== LMNA (Lamin A/C) in Chlorocebus sabaeus [A0A0D9S4Z6] ==

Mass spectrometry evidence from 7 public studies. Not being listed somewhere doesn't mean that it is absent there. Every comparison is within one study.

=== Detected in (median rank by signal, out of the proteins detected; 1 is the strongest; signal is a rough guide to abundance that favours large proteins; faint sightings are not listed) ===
• Vero E6 cells  #32 of 5100 (2 studies, 8 to 55)
• COS-7 cells  #65 of 7900 (1 study)
• Vero E6 cells (Chlorocebus sabaeus with Severe acute respiratory syndrome coronavirus 2)  #61 of 2900 (6 studies, 7 to 110)